# PRMT1 proximity labelling (miniTurbo BioID) in human RCC243 clear cell renal carcinoma cells

PRMT1 is the main enzyme that adds asymmetric dimethyl marks to arginines, and many of its substrates are RNA-binding and DNA-repair proteins. Here PRMT1 was fused to miniTurbo, an engineered biotin ligase that tags proteins lying close to it in living cells, and expressed in RCC243 clear cell renal carcinoma cells. Biotinylated proteins were captured on streptavidin and compared with those from cells expressing miniTurbo alone, which controls for nonspecific labelling and for proteins that stick to the beads.

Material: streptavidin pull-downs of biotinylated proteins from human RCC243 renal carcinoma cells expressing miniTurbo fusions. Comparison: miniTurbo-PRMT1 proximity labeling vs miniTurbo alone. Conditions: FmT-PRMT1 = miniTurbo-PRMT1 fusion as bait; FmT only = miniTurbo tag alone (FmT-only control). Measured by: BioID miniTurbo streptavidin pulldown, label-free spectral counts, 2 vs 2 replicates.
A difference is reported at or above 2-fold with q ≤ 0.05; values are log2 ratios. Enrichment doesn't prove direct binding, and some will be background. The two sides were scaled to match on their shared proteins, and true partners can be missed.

Of 3318 proteins tested, 1 was enriched.

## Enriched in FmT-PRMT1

| symbol | protein name | log2 ratio |
| --- | --- | --- |
| PRMT1 | Protein arginine N-methyltransferase 1 | +5.9 |

PRMT1 itself is the only protein that stands out, and that reflects the fusion bait labelling itself, not a partner. No proximal partners rose clearly above the miniTurbo-only background, so the lack of other hits should not be read as evidence that PRMT1 lacks neighbours in these cells.